**Rattus norvegicus C9orf72 (Guanine nucleotide exchange factor C9orf72 homolog)**

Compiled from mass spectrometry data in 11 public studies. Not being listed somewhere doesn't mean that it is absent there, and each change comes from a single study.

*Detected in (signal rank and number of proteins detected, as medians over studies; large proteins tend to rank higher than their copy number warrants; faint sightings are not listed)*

• lateral septum — #2100 of 3800 (1 study)
• left atrium — #2600 of 5600 (1 study)
• right atrium — #2900 of 5700 (1 study)
• hippocampus — #3700 of 6800 (4 studies, 3100 to 4800)
• nucleus accumbens — #3500 of 5900 (2 studies, 2900 to 4000)
• spinal cord — #3800 of 6000 (2 studies, 2800 to 4800)
• INS-1E cells — #6100 of 10000 (1 study)

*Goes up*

• rat PC12 cells (total cell lysate); ATG5 knockout vs wild type: quantified only in ATG5 KO (n=3)